Title: Danio rerio rtf1 (RTF1 homolog, Paf1/RNA polymerase II complex component) [G1K2X4]

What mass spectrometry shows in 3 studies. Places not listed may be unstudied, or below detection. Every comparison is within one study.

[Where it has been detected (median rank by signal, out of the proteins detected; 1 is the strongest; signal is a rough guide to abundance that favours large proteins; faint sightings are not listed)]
larva: #2500 of 6000 (1 study)
atrium: #3600 of 5300 (1 study)
larval trunk: #3900 of 5700 (1 study)